Title: yafD UPF0294 protein YafD, Escherichia coli

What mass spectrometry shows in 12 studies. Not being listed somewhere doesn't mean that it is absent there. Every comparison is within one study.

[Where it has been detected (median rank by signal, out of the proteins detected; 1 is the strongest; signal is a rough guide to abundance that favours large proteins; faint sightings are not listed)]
• cultured cells (Escherichia coli with Piromyces finnis) [no. 1000 of 1600 (1 study)]
• biofilm [no. 1300 of 2500 (1 study)]
• cultured cells [no. 1400 of 2100 (7 studies, 1000 to 1600)]
• cultured cells (Escherichia coli with Escherichia virus T7) [no. 1800 of 2700 (1 study)]

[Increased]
• early stationary phase vs exponential phase, in OOPS interphase (protein-RNA adducts) from UV-cross-linked Escherichia coli K-12 DH5α cells grown in M9LB medium: 2.2x (n=3)

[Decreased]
• editing-deficient IleRS vs wild-type IleRS, both with clpB deletion and valine added, in Escherichia coli K-12 cells: 1.6x (n=4)
• RNase digestion vs no RNase, in OOPS interphase (protein-RNA adducts) from UV-cross-linked Escherichia coli cells: 2.3x (n=4)
• hfq deletion vs wild type, in Escherichia coli K-12 MG1655 cells grown in Gutnick minimal medium and nitrogen-starved for 24 h: 2.1x (n=3)
• nitroxoline-resistant mutant M10 vs wild type, in Escherichia coli ATCC 25922 grown to early stationary phase in Mueller-Hinton broth: 1.8x (n=4)